TG 16:0_18:5_22:6

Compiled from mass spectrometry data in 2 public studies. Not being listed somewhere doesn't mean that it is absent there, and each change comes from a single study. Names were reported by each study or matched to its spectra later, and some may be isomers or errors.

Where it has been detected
* blood plasma (Rattus norvegicus); 1 study

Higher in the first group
* liver of pregnant mice at gestational day 17; LPS (5 h) vs vehicle: 1.7-fold (n=7)

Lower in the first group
* blood plasma of rats fed a low-fat control diet; after meal vs before meal, control low-fat diet: 4.1-fold (n=10)
* blood plasma of rats fed a high-fat diet; after meal vs before meal, high-fat diet: 4.5-fold (n=10)
* blood plasma of rats fed a high-fat diet vs blood plasma of rats fed a low-fat control diet; high-fat diet vs low-fat control diet, before meal: 2.8-fold (n=10)
* blood plasma of rats fed a high-fat diet vs blood plasma of rats fed a low-fat control diet; high-fat diet vs low-fat control diet, after meal: 4-fold (n=10)